Title: ZNF420, Zinc finger protein 420 in Homo sapiens

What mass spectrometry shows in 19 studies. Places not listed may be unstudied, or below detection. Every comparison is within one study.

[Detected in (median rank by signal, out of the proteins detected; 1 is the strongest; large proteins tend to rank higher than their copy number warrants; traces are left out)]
* T-REx-293 cells | rank 1200 of 8900 (1 study)
* D283 Med cells | rank 3400 of 9600 (1 study)
* HL-60 cells | rank 2600 of 3800 (1 study)
* Merkel cell carcinoma xenograft tumor (Homo sapiens with Mus musculus) | rank 5500 of 11000 (1 study)
* HEK293 cells | rank 5900 of 8700 (1 study)
* Huh7 cells | rank 7100 of 11000 (1 study)
* SK-MEL-28 cells | rank 7100 of 11000 (1 study)

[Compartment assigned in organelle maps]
* nucleolus | HEK293 cells
* nucleus/chromatin | U2OS cells

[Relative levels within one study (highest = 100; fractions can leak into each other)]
* RPMI-8402 cells 100, HPB-ALL cells 82, ALL-SIL cells 77, P12-ICHIKAWA cells 75, down to COG-LL-356h cells 38

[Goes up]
* hypoxia (1% O2, 1 week) vs normoxia (21% O2), in human HEK293 wild-type cells: 1.6x (n=3)
* doxycycline-induced SPG7 E409Q vs uninduced (DMSO), in human HEK cells with inducible His-tagged SPG7: 1.7x (n=5)
* day 7 of neuronal differentiation vs undifferentiated iPSCs, in human KOLF2.1J iPSCs differentiated into neurons in culture: 2.4x (n=5)
* day 10 of neuronal differentiation vs undifferentiated iPSCs, in human KOLF2.1J iPSCs differentiated into neurons in culture: 1.7x (n=5)
* pitavastatin plus GGPP vs pitavastatin alone, in BRAF-inhibitor resistant cells, in human K029A melanoma cells: 1.3x (n=3)
* large cell neuroendocrine carcinoma vs adenocarcinoma, in early-stage non-small cell lung cancer tumours: 1.9x (n=10)
* ALKAL2 with lorlatinib vs ALKAL2 alone, 24 h, in human NB1 neuroblastoma cells: 1.3x (n=2)

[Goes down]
* Torin plus ATR inhibitor vs Torin alone, in cultured human cells (FamB set): 1.7x (n=4)
* day 17 of differentiation vs day 0, in human induced pluripotent stem cells differentiated into keratinocytes in culture: 1.6x (n=5)

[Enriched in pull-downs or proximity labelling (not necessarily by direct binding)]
* ZCCHC4-GFP pull-down vs GFP alone, in anti-GFP pull-downs from human HEK293 cells expressing ZCCHC4-GFP vs anti-GFP pull-downs from human HEK293 cells expressing GFP: quantified only in ZCCHC4-GFP (n=6)
* full-length RNPS1-TurboID vs NLS-TurboID control, in streptavidin pull-downs of biotinylated proteins from human HEK293 Flp-In T-REx cells expressing FLAG-TurboID constructs: quantified only in RNPS1 full-length (n=4)

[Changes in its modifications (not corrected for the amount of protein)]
* S86 phosphorylation (Q8TAQ5): copanlisib plus subasumstat (24 h) vs vehicle control (24 h), in human pancreatic ductal adenocarcinoma cells: 2.9x higher (n=3)